== Homo sapiens High mobility group protein B4 (HMGB4) ==

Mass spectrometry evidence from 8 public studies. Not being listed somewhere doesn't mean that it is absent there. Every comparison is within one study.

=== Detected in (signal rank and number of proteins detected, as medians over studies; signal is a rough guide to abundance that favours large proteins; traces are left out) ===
- sperm	rank 770 of 3300 (6 studies, 310 to 3400)
- semen	rank 1000 of 1800 (1 study)
- testis	rank 2500 of 5700 (1 study)

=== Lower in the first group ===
- human 22Rv1 prostate cancer cells vs human RWPE-1 benign prostate epithelial cells; 22Rv1 prostate cancer cells vs benign RWPE-1 cells, both in MEM: quantified only in RWPE-1 MEM (n=3)
- human PC3 prostate cancer cells vs human RWPE-1 benign prostate epithelial cells; PC3 prostate cancer cells vs benign RWPE-1 cells, both in MEM: quantified only in RWPE-1 MEM (n=3)